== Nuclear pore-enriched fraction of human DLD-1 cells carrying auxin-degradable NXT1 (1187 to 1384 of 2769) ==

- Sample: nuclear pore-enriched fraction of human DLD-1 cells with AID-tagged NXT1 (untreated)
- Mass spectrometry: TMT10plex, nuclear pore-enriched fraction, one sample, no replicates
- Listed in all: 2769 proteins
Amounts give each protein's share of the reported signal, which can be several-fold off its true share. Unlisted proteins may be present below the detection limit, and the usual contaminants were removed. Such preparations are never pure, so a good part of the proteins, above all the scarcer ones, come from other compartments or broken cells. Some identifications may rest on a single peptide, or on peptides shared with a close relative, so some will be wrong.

gene	protein	share (ppm)	usual location
PHF20	PHD finger protein 20	100	nucleus
EDC3	Enhancer of mRNA-decapping protein 3	100	cytoplasm and p-body
RBM19	Probable RNA-binding protein 19	100	nucleus and nucleolus
RPS12	Small ribosomal subunit protein eS12	100	cytoplasm and nucleus
MEN1	Menin	100	nucleus
LASP1	LIM and SH3 domain protein 1	100	cytoplasm and cell cortex
FNBP4	Formin-binding protein 4	100	
EXOSC2	Exosome complex component RRP4	100	cytoplasm and nucleus
ARHGAP21	Rho GTPase-activating protein 21	100	Golgi and cell junction
BCCIP	BRCA2 and CDKN1A-interacting protein	100	nucleus and cytoplasm
UTRN	Utrophin	100	postsynaptic cell membrane and cytoplasm
SAMD9	Sterile alpha motif domain-containing protein 9	100	cytoplasm
FOSL2	Fos-related antigen 2	100	nucleus
LAMA3	Laminin subunit alpha-3	100	secreted and extracellular space
CALCOCO2	Calcium-binding and coiled-coil domain-containing protein 2	100	cytoplasm and perinuclear region
EML3	Echinoderm microtubule-associated protein-like 3	100	cytoplasm and cytoskeleton
CEP250	Centrosome-associated protein CEP250	100	cytoplasm and perinuclear region
KNOP1	Lysine-rich nucleolar protein 1	100	nucleus and nucleolus
BANP	Protein BANP	100	nucleus and cytoplasm
PPIF	Peptidyl-prolyl cis-trans isomerase F, mitochondrial	100	mitochondrion
UCHL5	Ubiquitin carboxyl-terminal hydrolase isozyme L5	100	cytoplasm and nucleus
NCOR2	Nuclear receptor corepressor 2	100	nucleus
MYO5C	Unconventional myosin-Vc	100	
GTF2E2	Transcription initiation factor IIE subunit beta	100	nucleus
RBM8A	RNA-binding protein 8A	100	nucleus and cytoplasm
MED8	Mediator of RNA polymerase II transcription subunit 8	100	nucleus
PNO1	RNA-binding protein PNO1	100	nucleus and nucleolus
AKAP17A	A-kinase anchor protein 17A	100	nucleus
BRMS1L	Breast cancer metastasis-suppressor 1-like protein	99	nucleus
PFN1	Profilin-1	99	cytoplasm and cytoskeleton
DHX8	ATP-dependent RNA helicase DHX8	99	nucleus
RPS20	Small ribosomal subunit protein uS10	99	cytoplasm
MORF4L2	Mortality factor 4-like protein 2	99	nucleus
INTS3	Integrator complex subunit 3	99	nucleus and cytoplasm
TTF2	Transcription termination factor 2	99	cytoplasm and nucleus
MYO5A	Unconventional myosin-Va	99	
HACL1	2-hydroxyacyl-CoA lyase 1	98	peroxisome
KLHDC4	Kelch domain-containing protein 4	98	
PARP9	Protein mono-ADP-ribosyltransferase PARP9	98	cytoplasm and cytosol
MINK1	Misshapen-like kinase 1	97	cytoplasm and postsynaptic density
HMG20A	High mobility group protein 20A	97	nucleus
CCT3	T-complex protein 1 subunit gamma	97	cytoplasm
SKIC8	Superkiller complex protein 8	97	nucleus and cytoplasm
PQBP1	Polyglutamine-binding protein 1	97	nucleus and cytoplasmic granule
PTPRU	Receptor-type tyrosine-protein phosphatase U	97	cell junction and cell membrane
EIF3B	Eukaryotic translation initiation factor 3 subunit B	97	cytoplasm and stress granule
TRAF4	TNF receptor-associated factor 4	96	cytoplasm and nucleus
WDR20	WD repeat-containing protein 20	96	cytoplasm and nucleus
DHX29	ATP-dependent RNA helicase DHX29	96	cytoplasm
MARK3	MAP/microtubule affinity-regulating kinase 3	96	cell membrane and cell projection
GIPC1	PDZ domain-containing protein GIPC1	95	cytoplasm and membrane
LIMCH1	LIM and calponin homology domains-containing protein 1	95	cytoplasm and cytoskeleton
CCT7	T-complex protein 1 subunit eta	95	cytoplasm
TAF3	Transcription initiation factor TFIID subunit 3	95	nucleus
RPS14	Small ribosomal subunit protein uS11	95	cytoplasm and nucleus
GTPBP4	GTP-binding protein 4	94	nucleus and nucleolus
POLR2C	DNA-directed RNA polymerase II subunit RPB3	94	nucleus
SRSF10	Serine/arginine-rich splicing factor 10	94	nucleus and cytoplasm
PELP1	Proline-, glutamic acid- and leucine-rich protein 1	94	nucleus and nucleolus
SIN3B	Paired amphipathic helix protein Sin3b	94	nucleus
FAM98A	Protein FAM98A	94	
ZZZ3	ZZ-type zinc finger-containing protein 3	93	nucleus
CAPRIN1	Caprin-1	93	cytoplasm and cytoplasmic ribonucleoprotein granule
LRCH4	Leucine-rich repeat and calponin homology domain-containing protein 4	93	cell membrane
CEP350	Centrosome-associated protein 350	93	cytoplasm and cytoskeleton
RPL18A	Large ribosomal subunit protein eL20	93	cytoplasm
BABAM2	BRISC and BRCA1-A complex member 2	93	cytoplasm and nucleus
PHF14	PHD finger protein 14	93	nucleus and chromosome
MICALL2	MICAL-like protein 2	93	cell membrane and cell junction
SRSF9	Serine/arginine-rich splicing factor 9	92	nucleus
PHF20L1	PHD finger protein 20-like protein 1	91	nucleus
KPNA2	Importin subunit alpha-1	91	cytoplasm and nucleus
RIOX2	Ribosomal oxygenase 2	91	nucleus and nucleolus
SETD3	Actin-histidine N-methyltransferase	91	cytoplasm and nucleus
NOL7	U3 small nucleolar RNA-associated protein NOL7	91	nucleus and nucleolus
RPS7	Small ribosomal subunit protein eS7	91	cytoplasm and cytoskeleton
DDX10	Probable ATP-dependent RNA helicase DDX10	91	cytoplasm and nucleus
MRM3	rRNA methyltransferase 3, mitochondrial	90	mitochondrion
APPL2	DCC-interacting protein 13-beta	90	early endosome membrane and nucleus
AAK1	AP2-associated protein kinase 1	90	cell membrane and membrane
ASXL2	Putative Polycomb group protein ASXL2	90	nucleus
CCDC86	Coiled-coil domain-containing protein 86	90	nucleus and chromosome
HNRNPUL1	Heterogeneous nuclear ribonucleoprotein U-like protein 1	90	nucleus
TPRN	Taperin	90	cell projection and stereocilium
MECR	Enoyl-[acyl-carrier-protein] reductase, mitochondrial	90	mitochondrion and cytoplasm
POLA1	DNA polymerase alpha catalytic subunit	89	nucleus and cytoplasm
LLGL1	Lethal(2) giant larvae protein homolog 1	89	early endosome membrane and Golgi
HYOU1	Hypoxia up-regulated protein 1	89	endoplasmic reticulum
GANAB	Neutral alpha-glucosidase AB	89	endoplasmic reticulum and Golgi
TMEM43	Transmembrane protein 43	89	endoplasmic reticulum and nucleus
CDC16	Cell division cycle protein 16 homolog	89	cytoplasm and cytoskeleton
RNGTT	mRNA-capping enzyme	88	nucleus
NARS1	Asparagine--tRNA ligase, cytoplasmic	88	cytoplasm
COPA	Coatomer subunit alpha	88	cytoplasm and Golgi
PALLD	Palladin	88	cytoplasm and cytoskeleton
RPL7	Large ribosomal subunit protein uL30	88	cytoplasm
PAXIP1	PAX-interacting protein 1	88	nucleus and chromosome
PRNP	Major prion protein	88	cell membrane and Golgi
SUPV3L1	ATP-dependent RNA helicase SUPV3L1, mitochondrial	88	nucleus and mitochondrion
SEPTIN6	Septin-6	88	cytoplasm and cytoskeleton
METAP2	Methionine aminopeptidase 2	87	cytoplasm
PODXL	Podocalyxin	87	apical cell membrane and cell projection
ADNP2	Activity-dependent neuroprotector homeobox protein 2	87	nucleus
EIF3I	Eukaryotic translation initiation factor 3 subunit I	87	cytoplasm
EPC1	Enhancer of polycomb homolog 1	87	nucleus and cytoplasm
BUD13	BUD13 homolog	87	nucleus
CEP128	Centrosomal protein of 128 kDa	87	cytoplasm and cytoskeleton
ARHGAP35	Rho GTPase-activating protein 35	86	cytoplasm and cytoskeleton
ZNF451	E3 SUMO-protein ligase ZNF451	86	nucleus and pml body
DARS2	Aspartate--tRNA ligase, mitochondrial	86	mitochondrion
LIN7C	Protein lin-7 homolog C	86	cell membrane and basolateral cell membrane
PATZ1	POZ-, AT hook-, and zinc finger-containing protein 1	86	nucleus
RLF	Zinc finger protein Rlf	86	nucleus
WDR74	WD repeat-containing protein 74	86	nucleus and nucleolus
FASN	Fatty acid synthase	86	cytoplasm and melanosome
GTF2F1	General transcription factor IIF subunit 1	86	nucleus
RNF169	E3 ubiquitin-protein ligase RNF169	85	chromosome and nucleus
DDX52	Probable ATP-dependent RNA helicase DDX52	85	nucleus and nucleolus
INCENP	Inner centromere protein	85	nucleus and chromosome
GNB1	Guanine nucleotide-binding protein G(I)/G(S)/G(T) subunit beta-1	85	
EHHADH	Peroxisomal bifunctional enzyme	85	peroxisome
TLN1	Talin-1	85	cell projection and ruffle membrane
MRTO4	mRNA turnover protein 4 homolog	85	nucleus and nucleolus
YWHAZ	14-3-3 protein zeta/delta	85	cytoplasm and melanosome
TNRC18	Trinucleotide repeat-containing gene 18 protein	85	
CIZ1	Cip1-interacting zinc finger protein	85	nucleus
DYNC1LI1	Cytoplasmic dynein 1 light intermediate chain 1	85	cytoplasm and chromosome
PACSIN3	Protein kinase C and casein kinase substrate in neurons protein 3	85	cytoplasm and cell membrane
AGO2	Protein argonaute-2	85	cytoplasm and p-body
RAD18	E3 ubiquitin-protein ligase RAD18	84	nucleus and cytoplasm
PHLDB1	Pleckstrin homology-like domain family B member 1	84	
TRIM15	E3 ubiquitin-protein ligase TRIM15	84	cytoplasm and nucleus
RPS18	Small ribosomal subunit protein uS13	84	cytoplasm
SYNJ2	Synaptojanin-2	84	cytoplasm and cell membrane
APOBEC3C	DNA dC->dU-editing enzyme APOBEC-3C	84	nucleus and cytoplasm
HSPA4	Heat shock 70 kDa protein 4	84	cytoplasm
CANX	Calnexin	84	endoplasmic reticulum and mitochondrion
KCTD3	BTB/POZ domain-containing protein KCTD3	84	cell membrane
TAF10	Transcription initiation factor TFIID subunit 10	83	nucleus
RRP12	RRP12-like protein	83	nucleus and nucleolus
EPB41L5	Band 4.1-like protein 5	83	cytoplasm and cell junction
CENPB	Major centromere autoantigen B	83	nucleus and chromosome
MDN1	Midasin	83	nucleus and nucleolus
KDM5B	Lysine-specific demethylase 5B	83	nucleus
BBX	HMG box transcription factor BBX	82	nucleus
POLR2E	DNA-directed RNA polymerases I, II, and III subunit RPABC1	82	nucleus and nucleolus
BRPF3	Bromodomain and PHD finger-containing protein 3	82	nucleus
CLTB	Clathrin light chain B	82	cytoplasmic vesicle membrane and membrane
FBXO11	F-box only protein 11	82	nucleus and chromosome
BRIX1	Ribosome biogenesis protein BRX1 homolog	81	nucleus and nucleolus
SRSF5	Serine/arginine-rich splicing factor 5	81	nucleus
BCL7B	B-cell CLL/lymphoma 7 protein family member B	81	
SCAF4	SR-related and CTD-associated factor 4	81	nucleus
RALGAPA1	Ral GTPase-activating protein subunit alpha-1	81	cytoplasm and nucleus
MTHFD1L	Monofunctional C1-tetrahydrofolate synthase, mitochondrial	81	mitochondrion
SYT7	Synaptotagmin-7	81	cell membrane and presynaptic cell membrane
CREB1	Cyclic AMP-responsive element-binding protein 1	81	nucleus
EMC1	ER membrane protein complex subunit 1	81	endoplasmic reticulum
HDGFL3	Hepatoma-derived growth factor-related protein 3	81	nucleus
ARL6IP4	ADP-ribosylation factor-like protein 6-interacting protein 4	81	nucleus and nucleolus
DHX36	ATP-dependent DNA/RNA helicase DHX36	81	nucleus and cytoplasm
ZC3H18	Zinc finger CCCH domain-containing protein 18	81	nucleus
STAU1	Double-stranded RNA-binding protein Staufen homolog 1	81	cytoplasm and rough endoplasmic reticulum
VARS1	Valine--tRNA ligase	81	
ATP6V0A1	V-type proton ATPase 116 kDa subunit a 1	81	cytoplasmic vesicle and clathrin-coated vesicle membrane
CAMSAP1	Calmodulin-regulated spectrin-associated protein 1	80	cytoplasm and cytoskeleton
LZTS2	Leucine zipper putative tumor suppressor 2	80	cytoplasm and cytoskeleton
POLR2F	DNA-directed RNA polymerases I, II, and III subunit RPABC2	80	nucleus and nucleolus
LAMC2	Laminin subunit gamma-2	79	secreted and extracellular space
CNN2	Calponin-2	79	
RPL30	Large ribosomal subunit protein eL30	79	cytoplasm
PCBP2	Poly(rC)-binding protein 2	79	nucleus and cytoplasm
MAK16	Protein MAK16 homolog	78	nucleus and nucleolus
SP1	Transcription factor Sp1	78	nucleus and cytoplasm
HBS1L	HBS1-like protein	78	cytoplasm
DNTTIP1	Deoxynucleotidyltransferase terminal-interacting protein 1	78	nucleus
CDK9	Cyclin-dependent kinase 9	78	nucleus and cytoplasm
CRYZL1	Quinone oxidoreductase-like protein 1	78	early endosome
ALKBH5	RNA demethylase ALKBH5	78	nucleus
ACAA2	3-ketoacyl-CoA thiolase, mitochondrial	78	mitochondrion
HADHB	Trifunctional enzyme subunit beta, mitochondrial	77	mitochondrion and endoplasmic reticulum
MTMR10	Myotubularin-related protein 10	77	
GNB2	Guanine nucleotide-binding protein G(I)/G(S)/G(T) subunit beta-2	77	cytoplasm and perinuclear region
RFC5	Replication factor C subunit 5	77	nucleus
MAGT1	Dolichyl-diphosphooligosaccharide--protein glycosyltransferase subunit MAGT1	76	cell membrane and endoplasmic reticulum
DAPK3	Death-associated protein kinase 3	76	nucleus and pml body
STIP1	Stress-induced-phosphoprotein 1	76	cytoplasm and nucleus
RPL24	Large ribosomal subunit protein eL24	76	cytoplasm
PGK1	Phosphoglycerate kinase 1	76	cytoplasm and cytosol
LAMA5	Laminin subunit alpha-5	76	secreted and extracellular space
SHOC2	Leucine-rich repeat protein SHOC-2	76	cytoplasm and nucleus
CWF19L2	CWF19-like protein 2	76	
TAF9B	Transcription initiation factor TFIID subunit 9B	76	nucleus
WDR59	GATOR2 complex protein WDR59	76	lysosome
MOV10	Helicase MOV-10	75	cytoplasm and p-body
ING5	Inhibitor of growth protein 5	75	nucleus and chromosome
ORC1	Origin recognition complex subunit 1	75	nucleus
RPL15	Large ribosomal subunit protein eL15	75	cytoplasm